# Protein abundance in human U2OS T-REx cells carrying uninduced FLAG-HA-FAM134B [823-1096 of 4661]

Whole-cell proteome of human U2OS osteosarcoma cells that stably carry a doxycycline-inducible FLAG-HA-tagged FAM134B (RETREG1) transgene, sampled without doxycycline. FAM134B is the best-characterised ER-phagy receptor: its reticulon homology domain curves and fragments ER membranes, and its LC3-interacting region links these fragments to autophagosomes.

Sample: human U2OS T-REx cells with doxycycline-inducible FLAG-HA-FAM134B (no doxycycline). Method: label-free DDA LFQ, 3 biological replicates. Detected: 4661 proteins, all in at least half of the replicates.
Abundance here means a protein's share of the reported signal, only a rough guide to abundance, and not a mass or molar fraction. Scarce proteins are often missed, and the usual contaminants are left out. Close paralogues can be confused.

  GSS Glutathione synthetase  190 ppm
  DDX46 Probable ATP-dependent RNA helicase DDX46  190 ppm
  H0Y858 Toll-like receptor 9  190 ppm
  GET3 ATPase GET3  190 ppm
  DNM2 Dynamin-2  190 ppm
  SRP14 Signal recognition particle 14 kDa protein  190 ppm
  EIF2A Eukaryotic translation initiation factor 2A  180 ppm
  UBE2C Ubiquitin-conjugating enzyme E2 C  180 ppm
  TCEA1 Transcription elongation factor A protein 1  180 ppm
  SBDS Ribosome maturation protein SBDS  180 ppm
  ACSL3 Fatty acid CoA ligase Acsl3  180 ppm
  PNPO Pyridoxine-5'-phosphate oxidase  180 ppm
  APMAP Adipocyte plasma membrane-associated protein  180 ppm
  PMPCA Mitochondrial-processing peptidase subunit alpha  180 ppm
  CORO1C Coronin-1C  180 ppm
  AFG3L2 Mitochondrial inner membrane m-AAA protease component AFG3L2  180 ppm
  PCNP PEST proteolytic signal-containing nuclear protein  180 ppm
  GNPNAT1 Glucosamine 6-phosphate N-acetyltransferase  180 ppm
  FHL1 Four and a half LIM domains protein 1  180 ppm
  CTNND1 Catenin delta-1  180 ppm
  MMS19 MMS19 nucleotide excision repair protein homolog  180 ppm
  VTA1 Vacuolar protein sorting-associated protein VTA1 homolog  180 ppm
  PNPT1 Polyribonucleotide nucleotidyltransferase 1, mitochondrial  180 ppm
  CELF1 CUGBP Elav-like family member 1  180 ppm
  UBE2Z Ubiquitin-conjugating enzyme E2 Z  180 ppm
  UBE2D3/UBE2D2 Ubiquitin-conjugating enzyme E2 D3  180 ppm
  RHOA Transforming protein RhoA  180 ppm
  UGGT1 UDP-glucose:glycoprotein glucosyltransferase 1  180 ppm
  HLA-A HLA class I histocompatibility antigen, A alpha chain  180 ppm
  TCERG1 Transcription elongation regulator 1  180 ppm
  HNRNPH1 Heterogeneous nuclear ribonucleoprotein H  180 ppm
  ZW10 Centromere/kinetochore protein zw10 homolog  180 ppm
  ARPC1B Actin-related protein 2/3 complex subunit 1B  180 ppm
  SPR Sepiapterin reductase  180 ppm
  SRP54 Signal recognition particle subunit SRP54  180 ppm
  ATXN2L Ataxin-2-like protein  180 ppm
  IDE Insulin-degrading enzyme  180 ppm
  TPD52L2 Tumor protein D54  180 ppm
  ATP6V1B2 V-type proton ATPase subunit B, brain isoform  180 ppm
  TBRG4 FAST kinase domain-containing protein 4  180 ppm
  CD44 CD44 antigen  180 ppm
  ARPC3 Actin-related protein 2/3 complex subunit 3  180 ppm
  PDCD5 Programmed cell death protein 5  180 ppm
  ADRM1 Proteasomal ubiquitin receptor ADRM1  180 ppm
  GNB2 Guanine nucleotide-binding protein G(I)/G(S)/G(T) subunit beta-2  180 ppm
  ENAH Protein enabled homolog  180 ppm
  VDAC2 Non-selective voltage-gated ion channel VDAC2  170 ppm
  NIPSNAP1 Protein NipSnap homolog 1  170 ppm
  SAE1 SUMO-activating enzyme subunit 1  170 ppm
  PTPA Serine/threonine-protein phosphatase 2A activator  170 ppm
  CFL2 Cofilin-2  170 ppm
  VAPB Vesicle-associated membrane protein-associated protein B/C  170 ppm
  SUGT1 Protein SGT1 homolog  170 ppm
  YARS2 Tyrosine--tRNA ligase, mitochondrial  170 ppm
  STAT3 Signal transducer and activator of transcription 3  170 ppm
  BAG3 BAG family molecular chaperone regulator 3  170 ppm
  PDS5A Sister chromatid cohesion protein PDS5 homolog A  170 ppm
  ALCAM CD166 antigen  170 ppm
  UBXN1 UBX domain-containing protein 1  170 ppm
  USO1 General vesicular transport factor p115  170 ppm
  ARFGAP1 ADP-ribosylation factor GTPase-activating protein 1  170 ppm
  MYG1 MYG1 exonuclease  170 ppm
  EIF4E Eukaryotic translation initiation factor 4E  170 ppm
  ELOB Elongin-B  170 ppm
  PPP1R14B Protein phosphatase 1 regulatory subunit 14B  170 ppm
  LYPLA2 Acyl-protein thioesterase 2  170 ppm
  GRB2 Growth factor receptor-bound protein 2  170 ppm
  TTLL12 Tubulin--tyrosine ligase-like protein 12  170 ppm
  NDC80 Kinetochore protein NDC80 homolog  170 ppm
  AKAP12 A-kinase anchor protein 12  170 ppm
  ALDH2 Aldehyde dehydrogenase, mitochondrial  170 ppm
  PAFAH1B1 Platelet-activating factor acetylhydrolase IB subunit beta  170 ppm
  XRN2 5'-3' exoribonuclease 2  170 ppm
  PYGL Glycogen phosphorylase, liver form  170 ppm
  VASP Vasodilator-stimulated phosphoprotein  170 ppm
  TUBG1/TUBG2 Tubulin gamma-1 chain  170 ppm
  CTSD Cathepsin D  170 ppm
  CBR1 Carbonyl reductase [NADPH] 1  170 ppm
  ANXA3 Annexin A3  170 ppm
  BAG2 BAG family molecular chaperone regulator 2  170 ppm
  PEPD Xaa-Pro dipeptidase  170 ppm
  UROD Uroporphyrinogen decarboxylase  170 ppm
  SMC3 Structural maintenance of chromosomes protein 3  170 ppm
  PSMD9 26S proteasome non-ATPase regulatory subunit 9  170 ppm
  SUCLG1 Succinate--CoA ligase [ADP/GDP-forming] subunit alpha, mitochondrial  160 ppm
  EIF2B1 Translation initiation factor eIF2B subunit alpha  160 ppm
  IMMT MICOS complex subunit MIC60  160 ppm
  UQCRC2 Cytochrome b-c1 complex subunit 2, mitochondrial  160 ppm
  SRM Spermidine synthase  160 ppm
  PDAP1 28 kDa heat- and acid-stable phosphoprotein  160 ppm
  ELAC2 Zinc phosphodiesterase ELAC protein 2  160 ppm
  PAPSS1 Bifunctional 3'-phosphoadenosine 5'-phosphosulfate synthase 1  160 ppm
  PPP2R2A Serine/threonine-protein phosphatase 2A 55 kDa regulatory subunit B alpha isoform  160 ppm
  SH3BGRL3 SH3 domain-binding glutamic acid-rich-like protein 3  160 ppm
  RPL36AL Ribosomal protein eL42-like  160 ppm
  PABPC4 Polyadenylate-binding protein 4  160 ppm
  PPT1 Palmitoyl-protein thioesterase 1  160 ppm
  RPL36 Large ribosomal subunit protein eL36  160 ppm
  RBM8A RNA-binding protein 8A  160 ppm
  SNRPB/SNRPN Small nuclear ribonucleoprotein-associated proteins B and B'  160 ppm
  GLOD4 Glyoxalase domain-containing protein 4  160 ppm
  UNC13D Protein unc-13 homolog D  160 ppm
  TRIP6 Thyroid receptor-interacting protein 6  160 ppm
  SRSF2 Serine/arginine-rich splicing factor 2  160 ppm
  RAD23B UV excision repair protein RAD23 homolog B  160 ppm
  NPLOC4 Nuclear protein localization protein 4 homolog  160 ppm
  MTPN Myotrophin  160 ppm
  LMNB1 Lamin-B1  160 ppm
  S100A2 Protein S100-A2  160 ppm
  SRRM2 Serine/arginine repetitive matrix protein 2  160 ppm
  SNX8 Sorting nexin-8  160 ppm
  ARPC4 Actin-related protein 2/3 complex subunit 4  160 ppm
  PFN2 Profilin-2  160 ppm
  SH3GL1 Endophilin-A2  160 ppm
  TIPRL TIP41-like protein  160 ppm
  PFDN1 Prefoldin subunit 1  160 ppm
  PFDN6 Prefoldin subunit 6  160 ppm
  HPRT1 Hypoxanthine-guanine phosphoribosyltransferase  160 ppm
  MYDGF Myeloid-derived growth factor  150 ppm
  KIF2C Kinesin-like protein KIF2C  150 ppm
  SLIRP SRA stem-loop-interacting RNA-binding protein, mitochondrial  150 ppm
  LPP Lipoma-preferred partner  150 ppm
  TSNAX Translin-associated protein X  150 ppm
  NUDT5 ADP-sugar pyrophosphatase  150 ppm
  SSBP1 Single-stranded DNA-binding protein, mitochondrial  150 ppm
  OCIAD2 OCIA domain-containing protein 2  150 ppm
  HEXIM1 Protein HEXIM1  150 ppm
  PRPF8 Pre-mRNA-processing-splicing factor 8  150 ppm
  FKBP1A Peptidyl-prolyl cis-trans isomerase FKBP1A  150 ppm
  SGTA Small glutamine-rich tetratricopeptide repeat-containing protein alpha  150 ppm
  NUDT1 Oxidized purine nucleoside triphosphate hydrolase  150 ppm
  RAP1B Ras-related protein Rap-1b  150 ppm
  EPHA2 Ephrin type-A receptor 2  150 ppm
  RAB6A Ras-related protein Rab-6A  150 ppm
  MATR3 Matrin-3  150 ppm
  NRDC Nardilysin  150 ppm
  EIF2B3 Translation initiation factor eIF2B subunit gamma  150 ppm
  SNX6 Sorting nexin-6  150 ppm
  REXO2 Oligoribonuclease, mitochondrial  150 ppm
  USP15 Ubiquitin carboxyl-terminal hydrolase 15  150 ppm
  GMFB Glia maturation factor beta  150 ppm
  SEH1L Nucleoporin SEH1  150 ppm
  CNP 2',3'-cyclic-nucleotide 3'-phosphodiesterase  150 ppm
  COPS2 COP9 signalosome complex subunit 2  150 ppm
  LIMS1 LIM and senescent cell antigen-like-containing domain protein 1  150 ppm
  AP2A1 AP-2 complex subunit alpha-1  150 ppm
  PAFAH1B2 Platelet-activating factor acetylhydrolase IB subunit alpha2  150 ppm
  PDHB Pyruvate dehydrogenase E1 component subunit beta, mitochondrial  150 ppm
  SPAG9 C-Jun-amino-terminal kinase-interacting protein 4  150 ppm
  CD9 CD9 antigen  150 ppm
  EIF2B4 Translation initiation factor eIF2B subunit delta  150 ppm
  H0YC42 Tumor protein D52  150 ppm
  TRIP13 Pachytene checkpoint protein 2 homolog  150 ppm
  NME7 Nucleoside diphosphate kinase homolog 7  150 ppm
  SEC23IP SEC23-interacting protein  150 ppm
  CYC1 Cytochrome c1, heme protein, mitochondrial  140 ppm
  PSMD5 26S proteasome non-ATPase regulatory subunit 5  140 ppm
  DNAJC9 DnaJ homolog subfamily C member 9  140 ppm
  VPS29 Vacuolar protein sorting-associated protein 29  140 ppm
  ETFB Electron transfer flavoprotein subunit beta  140 ppm
  DDX21 Nucleolar RNA helicase 2  140 ppm
  TMOD3 Tropomodulin-3  140 ppm
  AP2M1 AP-2 complex subunit mu  140 ppm
  HSPBP1 Hsp70-binding protein 1  140 ppm
  RNPEP Aminopeptidase B  140 ppm
  PCBD1 Pterin-4-alpha-carbinolamine dehydratase  140 ppm
  HSBP1 Heat shock factor-binding protein 1  140 ppm
  ERC1 ELKS/Rab6-interacting/CAST family member 1  140 ppm
  PSMD4 26S proteasome non-ATPase regulatory subunit 4  140 ppm
  UBE2M NEDD8-conjugating enzyme Ubc12  140 ppm
  TCOF1 Treacle protein  140 ppm
  PXN Paxillin  140 ppm
  PFKL ATP-dependent 6-phosphofructokinase, liver type  140 ppm
  SMYD5 Protein-lysine N-trimethyltransferase SMYD5  140 ppm
  QPRT Nicotinate-nucleotide pyrophosphorylase [carboxylating]  140 ppm
  YTHDF2 YTH domain-containing family protein 2  140 ppm
  LAMP1 Lysosome-associated membrane glycoprotein 1  140 ppm
  CPSF6 Cleavage and polyadenylation specificity factor subunit 6  140 ppm
  SNX12 Sorting nexin-12  140 ppm
  BAIAP2 BAR/IMD domain-containing adapter protein 2  140 ppm
  EZHIP EZH inhibitory protein  140 ppm
  RPS28 Small ribosomal subunit protein eS28  140 ppm
  COPE Coatomer subunit epsilon  140 ppm
  XPNPEP1 Xaa-Pro aminopeptidase 1  140 ppm
  GSTZ1 Maleylacetoacetate isomerase  140 ppm
  NFKB2 Nuclear factor NF-kappa-B p100 subunit  140 ppm
  ITPA Inosine triphosphate pyrophosphatase  140 ppm
  MAP1B Microtubule-associated protein 1B  140 ppm
  MAP2K3 Dual specificity mitogen-activated protein kinase kinase 3  140 ppm
  RDH11 Retinol dehydrogenase 11  140 ppm
  MOB1A MOB kinase activator 1A  140 ppm
  PLPBP Pyridoxal phosphate homeostasis protein  140 ppm
  MRPS34 Small ribosomal subunit protein mS34  140 ppm
  SDHB Succinate dehydrogenase [ubiquinone] iron-sulfur subunit, mitochondrial  140 ppm
  ROCK2 Rho-associated protein kinase 2  140 ppm
  MEMO1 Protein MEMO1  140 ppm
  SCFD1 Sec1 family domain-containing protein 1  140 ppm
  OXCT1 Succinyl-CoA:3-ketoacid coenzyme A transferase 1, mitochondrial  130 ppm
  NRBP1 Nuclear receptor-binding protein  130 ppm
  FAM98B Protein FAM98B  130 ppm
  EFHD2 EF-hand domain-containing protein D2  130 ppm
  WBP11 WW domain-binding protein 11  130 ppm
  PPP3CA Protein phosphatase 3 catalytic subunit alpha  130 ppm
  UPF1 Regulator of nonsense transcripts 1  130 ppm
  ACADM Medium-chain specific acyl-CoA dehydrogenase, mitochondrial  130 ppm
  OXSR1 Serine/threonine-protein kinase OSR1  130 ppm
  IPO9 Importin-9  130 ppm
  ANXA4 Annexin A4  130 ppm
  ACAA2 3-ketoacyl-CoA thiolase, mitochondrial  130 ppm
  ANP32E Acidic leucine-rich nuclear phosphoprotein 32 family member E  130 ppm
  TMX1 Thioredoxin-related transmembrane protein 1  130 ppm
  S100A13 Protein S100-A13  130 ppm
  CROCC Rootletin  130 ppm
  NIBAN2 Protein Niban 2  130 ppm
  SNRPD3 Small nuclear ribonucleoprotein Sm D3  130 ppm
  OGFR Opioid growth factor receptor  130 ppm
  DDT D-dopachrome decarboxylase  130 ppm
  PAIP1 Polyadenylate-binding protein-interacting protein 1  130 ppm
  BOP1 Ribosome biogenesis protein BOP1  130 ppm
  RPIA Ribose-5-phosphate isomerase  130 ppm
  PTRH2 Peptidyl-tRNA hydrolase 2, mitochondrial  130 ppm
  KPNA4 Importin subunit alpha-3  130 ppm
  CAT Catalase  130 ppm
  SEC13 Protein SEC13 homolog  130 ppm
  FLII Protein flightless-1 homolog  130 ppm
  RPL38 Large ribosomal subunit protein eL38  130 ppm
  PYCR2 Pyrroline-5-carboxylate reductase 2  130 ppm
  NMD3 60S ribosomal export protein NMD3  130 ppm
  ACTL6A Actin-like protein 6A  130 ppm
  ACTB Actin, cytoplasmic 1  130 ppm
  ALDOC Fructose-bisphosphate aldolase C  130 ppm
  ALYREF THO complex subunit 4  130 ppm
  ILVBL 2-hydroxyacyl-CoA lyase 2  130 ppm
  DTYMK Thymidylate kinase  130 ppm
  PTMS Parathymosin  130 ppm
  MPST 3-mercaptopyruvate sulfurtransferase  130 ppm
  CIAO1 Probable cytosolic iron-sulfur protein assembly protein CIAO1  130 ppm
  IDH3B Isocitrate dehydrogenase [NAD] subunit beta, mitochondrial  130 ppm
  CCDC124 Coiled-coil domain-containing protein 124  130 ppm
  SLC1A5 Neutral amino acid transporter B(0)  130 ppm
  NHERF1 Na(+)/H(+) exchange regulatory cofactor NHE-RF1  130 ppm
  RBM12 RNA-binding protein 12  130 ppm
  ARPC2 Actin-related protein 2/3 complex subunit 2  130 ppm
  FADS2 Acyl-CoA 6-desaturase  130 ppm
  DNAJB11 DnaJ homolog subfamily B member 11  130 ppm
  SF3A2 Splicing factor 3A subunit 2  130 ppm
  CCDC6 Coiled-coil domain-containing protein 6  130 ppm
  CUL4A Cullin-4A  130 ppm
  EIF3K Eukaryotic translation initiation factor 3 subunit K  130 ppm
  SPAG5 Sperm-associated antigen 5  130 ppm
  ABCF1 ATP-binding cassette sub-family F member 1  130 ppm
  WDR77 Methylosome protein WDR77  130 ppm
  LMAN1 Protein ERGIC-53  130 ppm
  RBP1 Retinol-binding protein 1  120 ppm
  TATDN1 Deoxyribonuclease TATDN1  120 ppm
  PLXNB2 Plexin-B2  120 ppm
  RPS6KA1 Ribosomal protein S6 kinase alpha-1  120 ppm
  SCP2 Sterol carrier protein 2  120 ppm
  UBAP2L Ubiquitin-associated protein 2-like  120 ppm
  POLA1 DNA polymerase alpha catalytic subunit  120 ppm
  RRP12 RRP12-like protein  120 ppm
  EHD4 EH domain-containing protein 4  120 ppm
  SEPTIN10 Septin-10  120 ppm
  IVD Isovaleryl-CoA dehydrogenase, mitochondrial  120 ppm
  CRKL Crk-like protein  120 ppm
  CDK2 Cyclin-dependent kinase 2  120 ppm
  SRSF6 Serine/arginine-rich splicing factor 6  120 ppm
  AIP AH receptor-interacting protein  120 ppm
  BCCIP BRCA2 and CDKN1A-interacting protein  120 ppm
  NAA10 N-alpha-acetyltransferase 10  120 ppm
  RANBP2 E3 SUMO-protein ligase RanBP2  120 ppm
  NAPA Alpha-soluble NSF attachment protein  120 ppm
  PRKAR2A cAMP-dependent protein kinase type II-alpha regulatory subunit  120 ppm
  MAT2B Methionine adenosyltransferase 2 subunit beta  120 ppm